**Homo sapiens MRPL10 – Large ribosomal subunit protein uL10m [Q7Z7H8] (entries 1 to 246 of 492)**

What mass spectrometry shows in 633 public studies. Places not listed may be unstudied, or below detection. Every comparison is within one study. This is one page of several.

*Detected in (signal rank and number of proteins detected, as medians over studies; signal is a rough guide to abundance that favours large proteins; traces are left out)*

HEK293T cells (Homo sapiens with Severe acute respiratory syndrome coronavirus 2)  no. 310 of 5200 (1 study)
Flp-In T-REx 293 cells  no. 1000 of 8300 (1 study)
prostate tumor orthograft (Homo sapiens with Mus musculus)  no. 620 of 3000 (1 study)
BE(2)-C cells  no. 1100 of 7400 (1 study)
HEK293 Flp-In cells  no. 1300 of 8400 (1 study)
QBI-293 cells  no. 1200 of 7000 (1 study)
Flp-In 293 cells  no. 1300 of 7700 (1 study)
PEO1 cells  no. 1400 of 6300 (1 study)
OVSAHO cells  no. 1400 of 5000 (1 study)
AMO-1 cells  no. 1400 of 5300 (1 study)
SCaBER cells  no. 1500 of 5400 (1 study)
JHOC-5 cells  no. 1700 of 6900 (2 studies, 1600 to 1700)
PSN1 cells  no. 1900 of 8900 (1 study)
colon goblet cells  no. 1700 of 6800 (1 study)
endothelial colony forming cells  no. 1900 of 8300 (1 study)
OV231 cells  no. 1700 of 7200 (1 study)
cardiac organoids  no. 1500 of 5200 (2 studies, 1000 to 2000)
jejunal enterocytes  no. 1600 of 6200 (1 study)
iPSC-derived macrophages  no. 2000 of 9100 (1 study)
differentiated neural progenitor cells  no. 1600 of 5900 (1 study)
T-REx-293 cells  no. 2000 of 8900 (1 study)
occipital artery  no. 1400 of 4200 (1 study)
chorionic villi  no. 830 of 1500 (1 study)
A549 cells (Homo sapiens with Human adenovirus C serotype 5)  no. 1700 of 5600 (1 study)
CaOV3 cells  no. 1600 of 5000 (1 study)
NUGC cells  no. 1100 of 2200 (1 study)
KM12C cells  no. 2000 of 6800 (1 study)
KYSE-270 cells  no. 2200 of 8300 (1 study)
temporal artery  no. 1600 of 4200 (1 study)
LNCaP cells  no. 1900 of 6300 (5 studies, 1200 to 2700)
jejunal mucosa  no. 2000 of 6400 (1 study)
RD cells  no. 2200 of 7700 (2 studies)
H4 cells  no. 1800 of 5100 (1 study)
OVCAR-3 cells  no. 2300 of 8700 (2 studies, 2200 to 2500)
H460 cells  no. 1800 of 4800 (2 studies, 1600 to 1900)
293T cells  no. 2200 of 7600 (1 study)
NCI-H2030 cells  no. 2100 of 6500 (2 studies, 1400 to 2700)
Huh7 xenograft tumor (Homo sapiens with Mus musculus)  no. 1700 of 4400 (1 study)
blastocyst  no. 2000 of 5800 (1 study)
KM12 cells  no. 2100 of 6700 (1 study)
KM12SM cells  no. 2100 of 6700 (1 study)
293T cells (Homo sapiens with Severe acute respiratory syndrome coronavirus 2)  no. 2300 of 7600 (1 study)
NIH:OVCAR-3 cells  no. 1900 of 4900 (1 study)
SW620 cells  no. 2200 of 6800 (3 studies, 1700 to 2300)
ES-2 cells  no. 1900 of 4800 (1 study)
H441 cells  no. 2300 of 7600 (3 studies, 1900 to 5200)
intestinal epithelial cell monolayers  no. 2000 of 5500 (1 study)
THP-1 cells (Homo sapiens with Semliki Forest virus)  no. 1900 of 4900 (1 study)
Panc-1 cells  no. 2200 of 6600 (5 studies, 870 to 3600)
A2780 cells  no. 2300 of 7300 (3 studies, 1900 to 3000)
pluripotent stem cells  no. 2100 of 5600 (1 study)
NCI-H292 cells  no. 2100 of 6000 (1 study)
skeletal muscle myotubes  no. 1700 of 3600 (1 study)
jejunal enteroids  no. 2300 of 6700 (1 study)
A375R cells  no. 2100 of 5600 (1 study)
induced hepatocytes  no. 2200 of 5900 (1 study)
colorectal tumor  no. 2500 of 8000 (2 studies, 1500 to 3600)
HEK293 cells  no. 2300 of 6600 (39 studies, middle half 1800 to 3500)
HEK293T cells  no. 2200 of 6000 (30 studies, middle half 1700 to 2700)
fibroblasts  no. 2200 of 5700 (4 studies, 1500 to 2700)
SK-MEL-2 cells  no. 2600 of 8000 (1 study)
MelJuSo cells  no. 2000 of 5000 (2 studies, 1700 to 2300)
umbilical vein endothelial cells  no. 2200 of 5900 (2 studies, 1000 to 3400)
LX-2 cells  no. 2500 of 7300 (2 studies, 2200 to 2700)
U251 cells  no. 2400 of 6600 (2 studies, 2200 to 2500)
proximal tubular epithelial cells  no. 2300 of 6400 (1 study)
NUGC-4 cells  no. 1400 of 2300 (1 study)
A549 cells (Homo sapiens with Influenza B virus)  no. 2100 of 5300 (1 study)
HMC3 cells  no. 2600 of 8100 (2 studies, 1400 to 3800)
transplanted colon organoids  no. 2000 of 4700 (1 study)
SW1463 cells  no. 2700 of 8600 (1 study)
granulosa cells  no. 2000 of 4600 (1 study)
HCT116 cells  no. 2300 of 6000 (23 studies, middle half 2000 to 2900)
MEG-01 cells  no. 2500 of 7300 (2 studies, 2300 to 2700)
induced pluripotent stem cells  no. 2600 of 7700 (10 studies, middle half 2500 to 3700)
iPS cells  no. 2000 of 4300 (3 studies, 1800 to 2800)
SK-OV-3 cells  no. 1900 of 3900 (2 studies, 1800 to 1900)
HepG2 cells  no. 2400 of 6700 (17 studies, middle half 2200 to 2900)
RPE1 cells  no. 2100 of 5100 (2 studies, 1000 to 3200)
LGG275 astrocytoma cells  no. 2200 of 5300 (1 study)
HEK293A cells  no. 2000 of 4400 (1 study)
SW480 cells  no. 2700 of 7900 (5 studies, 1800 to 3800)
HEL cells  no. 2300 of 5500 (1 study)
A431 cells  no. 2700 of 7900 (3 studies, 1600 to 3500)
CHP-212 cells  no. 1300 of 1900 (1 study)
SK-N-SH cells (Homo sapiens with Severe acute respiratory syndrome coronavirus 2)  no. 2100 of 4600 (1 study)
coronary artery endothelial cells  no. 2100 of 4800 (2 studies, 1900 to 2300)
MKN cells  no. 1500 of 2200 (1 study)
glioblastoma primary cells  no. 1700 of 3200 (1 study)
KURAMOCHI cells  no. 2200 of 5100 (1 study)
MCF10A cells  no. 2600 of 7300 (4 studies, 1900 to 4000)
SK-BR-3 cells  no. 1800 of 3200 (1 study)
MCF-7 cells  no. 2600 of 6700 (18 studies, middle half 2300 to 3400)
RMG-1 cells  no. 1600 of 2500 (1 study)
SK-N-BE(2) cells  no. 2600 of 6600 (2 studies, 2200 to 2900)
lymphoma cell lines  no. 3000 of 9100 (1 study)
T47D cells  no. 2400 of 5900 (3 studies, 1600 to 3300)
colon cancer cells  no. 2500 of 6100 (1 study)
leukemic stem/progenitor cells  no. 2800 of 7800 (1 study)
LP-1 cells  no. 2900 of 8100 (1 study)
HT-29 cells  no. 2800 of 7500 (5 studies, 990 to 4600)
cultured cancer cells  no. 2900 of 8300 (1 study)
KM12L4a cells  no. 2400 of 5600 (1 study)
HL-60 cells  no. 2400 of 5500 (2 studies, 2200 to 2500)
MKN45 cells  no. 1600 of 2400 (1 study)
keratinocytes  no. 2100 of 4300 (1 study)
lung microvascular endothelial cells  no. 2200 of 4600 (1 study)
IGROV1 cells  no. 2300 of 5200 (1 study)
MV4-11 cells  no. 2600 of 6300 (6 studies, 2200 to 3200)
embryonic stem cells  no. 2300 of 5100 (3 studies, 1800 to 2600)
A549 cells  no. 2600 of 6500 (23 studies, middle half 2400 to 3400)
SUM159PT cells  no. 2600 of 6400 (3 studies, 2300 to 3300)
SK-N-BE(2) cells (Homo sapiens with Human alphaherpesvirus 3)  no. 2400 of 5600 (1 study)
lung adenocarcinoma cells  no. 2700 of 7100 (2 studies, 1300 to 4200)
Huh7 cells (Homo sapiens with Severe acute respiratory syndrome coronavirus 2)  no. 2800 of 7600 (1 study)
NCI-H660 cells  no. 3200 of 9500 (1 study)
A549 cells (Homo sapiens with Influenza A virus)  no. 2700 of 7100 (4 studies, 1900 to 5700)
OV81.2 cells  no. 2800 of 7200 (1 study)
MM.1S cells  no. 2500 of 5600 (8 studies, middle half 1700 to 3200)
N/TERT-1 keratinocytes  no. 2700 of 6900 (1 study)
DLD-1 cells  no. 3100 of 8900 (3 studies, 1900 to 3500)
colon organoids  no. 2800 of 7500 (1 study)
THP-1 cells  no. 2600 of 6000 (11 studies, middle half 2400 to 3100)
T24 cells  no. 2900 of 7700 (2 studies, 2500 to 3300)
LPS141 cells  no. 3000 of 8200 (1 study)
CD4+ T cells  no. 2900 of 7700 (2 studies, 1700 to 4100)
neural progenitor cells  no. 2700 of 6500 (4 studies, 970 to 3700)
liver metastasis  no. 2800 of 7000 (1 study)
22Rv1 cells  no. 2500 of 5600 (6 studies, 1800 to 4000)
HaCaT cells  no. 3100 of 8400 (3 studies, 2900 to 5300)
trophectoderm-like cells  no. 3100 of 8600 (1 study)
Merkel cell carcinoma xenograft tumor (Homo sapiens with Mus musculus)  no. 3500 of 11000 (1 study)
HSC-6 cells  no. 1900 of 3200 (1 study)
mobilized peripheral blood CD34+ cells  no. 3100 of 8300 (1 study)
bone marrow plasma cells  no. 2600 of 5900 (1 study)
HMy2.C1R cells  no. 3000 of 7700 (1 study)
SH-SY5Y cells  no. 2900 of 7500 (9 studies, middle half 2600 to 3300)
MD55A3 cells  no. 3000 of 7700 (1 study)
Ramos cells  no. 2800 of 6600 (3 studies, 2000 to 3700)
enteroids  no. 2700 of 6300 (1 study)
CD8+ CAR-T cells  no. 2700 of 6400 (1 study)
A549 cells (Homo sapiens with Severe acute respiratory syndrome coronavirus 2)  no. 2200 of 4100 (4 studies, 1800 to 3900)
kidney tubules  no. 2400 of 5000 (1 study)
Huh7 cells  no. 2900 of 7400 (9 studies, middle half 2200 to 4000)
EA.hy926 cells  no. 3100 of 7900 (2 studies, 2700 to 3400)
aortic smooth muscle cells  no. 2500 of 5300 (1 study)
prostate cancer cells  no. 3200 of 8400 (2 studies, 2800 to 3500)
mesenchymal stem cells  no. 1800 of 2700 (1 study)
bone marrow mesenchymal stromal cells  no. 2600 of 5800 (1 study)
organotypic epidermis  no. 2800 of 6700 (1 study)
fibroblasts (Homo sapiens with Human betaherpesvirus 5)  no. 2900 of 6900 (1 study)
SK-N-SH cells  no. 2000 of 3300 (1 study)
LM3 cells  no. 2500 of 5300 (1 study)
kidney  no. 2400 of 4700 (2 studies, 1800 to 3000)
AML cells  no. 2800 of 6300 (2 studies, 2200 to 3400)
iPSC-derived endothelial cells  no. 2900 of 6700 (1 study)
A549-ACE2 cells (Homo sapiens with Severe acute respiratory syndrome coronavirus 2)  no. 2600 of 5700 (3 studies, 1900 to 3200)
neuroblastoma cells  no. 2200 of 3800 (1 study)
OMM2.3 cells  no. 2000 of 3300 (1 study)
Tig120 fibroblasts  no. 2100 of 3500 (1 study)
LS1034 cells  no. 3100 of 7900 (1 study)
acute myeloid leukemia cells  no. 2300 of 4300 (1 study)
foreskin fibroblasts  no. 3300 of 9000 (1 study)
VCaP cells  no. 2800 of 6300 (2 studies)
IMR-32 cells  no. 2000 of 3200 (1 study)
SK-MEL-147 cells  no. 3200 of 8000 (1 study)
gingival fibroblasts (Homo sapiens with Human alphaherpesvirus 1)  no. 2600 of 5200 (1 study)
HAP1 cells  no. 3000 of 7000 (8 studies, middle half 2400 to 3400)
N/TERT keratinocytes  no. 2500 of 4700 (1 study)
K562 cells  no. 3000 of 7000 (14 studies, middle half 2500 to 3700)
choroid plexus organoids  no. 2900 of 6300 (1 study)
SaOS-2 cells  no. 2600 of 5400 (2 studies, 2000 to 3300)
A549-ACE2 cells  no. 2700 of 5700 (3 studies, 2300 to 3200)
H4 neuroglioma cells  no. 2100 of 3500 (1 study)
fibroblasts (Homo sapiens with human cytomegalovirus)  no. 3000 of 6600 (1 study)
pancreas  no. 2900 of 6200 (1 study)
mammary xenograft tumor (Homo sapiens with Mus musculus)  no. 3300 of 8100 (1 study)
LN-229 cells  no. 2000 of 2900 (1 study)
PC-3 cells  no. 2900 of 6400 (7 studies, 2300 to 3100)
HaCaT cells (Homo sapiens with Human alphaherpesvirus 1)  no. 3000 of 6600 (1 study)
OVCAR-8 cells  no. 2900 of 6300 (2 studies, 2100 to 3700)
PLB-985 cells  no. 2800 of 5900 (1 study)
bladder cancer cell lines  no. 2600 of 4900 (1 study)
bile duct  no. 2500 of 4600 (1 study)
U2OS cells  no. 2800 of 5700 (16 studies, middle half 2000 to 3500)
WaGa cells (Homo sapiens with Merkel cell polyomavirus)  no. 2400 of 4200 (1 study)
BLM cells  no. 3300 of 7700 (1 study)
D283 Med cells  no. 3600 of 9600 (1 study)
SK-N-SH cells (Homo sapiens with West Nile virus)  no. 2100 of 3200 (1 study)
iPSC-derived neurons  no. 3200 of 7500 (2 studies, 3100 to 3400)
heart left ventricle  no. 3100 of 6800 (2 studies)
PL-21 cells  no. 2800 of 5700 (1 study)
peripheral blood leukemia cells  no. 2800 of 5600 (3 studies, 2800 to 3900)
Caco-2 cells (Homo sapiens with Severe acute respiratory syndrome coronavirus 2)  no. 2600 of 4900 (3 studies, 2300 to 4900)
synovial fibroblasts  no. 2900 of 6000 (1 study)
pancreatic islets  no. 3200 of 6900 (1 study)
HFFF-TERT fibroblasts (Homo sapiens with human cytomegalovirus)  no. 2900 of 5800 (1 study)
T cells  no. 2500 of 4400 (1 study)
hepatic stellate cells  no. 3100 of 6400 (1 study)
interventricular septum  no. 2800 of 5400 (1 study)
induced neurons  no. 3600 of 8700 (2 studies, 2500 to 4700)
JeKo-1 cells  no. 2800 of 5500 (1 study)
MDA-MB-231 cells  no. 3000 of 6300 (14 studies, middle half 2700 to 4000)
iPSC-derived cardiomyocytes  no. 3100 of 6400 (4 studies, 1400 to 3700)
HT-1080 cells  no. 3200 of 6600 (4 studies, 2600 to 3500)
lentoid bodies  no. 3600 of 8700 (1 study)
Ewing sarcoma xenograft tumors (Homo sapiens with Mus musculus)  no. 2900 of 5600 (1 study)
peripheral blood AML blasts  no. 2900 of 5500 (1 study)
Huh7 cells (Homo sapiens with MERS coronavirus)  no. 3200 of 6900 (1 study)
CD4+ CAR-T cells  no. 2800 of 5100 (1 study)
HLE-B3 cells  no. 2700 of 4600 (1 study)
A549-hACE2 cells (Homo sapiens with Severe acute respiratory syndrome coronavirus 2)  no. 3200 of 6700 (1 study)
NCI-H1975 cells  no. 3500 of 7900 (1 study)
ME-1 cells  no. 3000 of 5800 (1 study)
pancreatic cancer cell lines  no. 2300 of 3500 (1 study)
SET-2 cells  no. 3000 of 5900 (1 study)
A549-hACE2 cells  no. 3200 of 6700 (1 study)
SIG-M5 cells  no. 3000 of 5800 (1 study)
CuFi-5 cells  no. 2400 of 3700 (1 study)
THP-1 macrophages  no. 3000 of 5500 (3 studies, 2600 to 3600)
LUHMES cells  no. 2700 of 4700 (2 studies, 2600 to 2900)
OPM-2 cells  no. 3600 of 8100 (1 study)
glioblastoma cells  no. 3200 of 6400 (5 studies, 1800 to 3500)
HEL92.1.7 cells  no. 3100 of 5800 (1 study)
H1299 cells  no. 3500 of 7500 (2 studies, 3000 to 4000)
melanoma cells  no. 3500 of 7400 (1 study)
cerebral organoids  no. 2900 of 5400 (3 studies, 1700 to 4900)
SKOV3-IP1 cells  no. 3200 of 6300 (1 study)
exocrine pancreas parenchyma  no. 3100 of 5900 (1 study)
KG-1 cells  no. 3100 of 6000 (1 study)
neural stem cells  no. 3700 of 8400 (2 studies, 3100 to 4300)
ML-2 cells  no. 3100 of 5800 (1 study)
breast tumor  no. 2700 of 4600 (3 studies, 1200 to 3700)
right atrium  no. 3000 of 5300 (1 study)
MIA PaCa-2 cells  no. 3200 of 6100 (7 studies, 2000 to 4400)
SU.86.86 cells  no. 3600 of 7900 (1 study)
gastric cancer cell lines  no. 3500 of 7500 (1 study)
KG-1a cells  no. 3200 of 6000 (1 study)
OE33 cells  no. 3000 of 5500 (1 study)
MOLM-13 cells  no. 3600 of 7600 (2 studies, 3300 to 3800)
left atrium  no. 3000 of 5300 (1 study)
Ewing sarcoma cells  no. 3500 of 7300 (1 study)
GSC456 glioblastoma stem cells  no. 3500 of 7000 (1 study)
SK-N-BE(2)-C cells  no. 2900 of 4700 (1 study)
microglia  no. 3500 of 7200 (1 study)
left ventricle  no. 3300 of 6200 (3 studies, 2300 to 3300)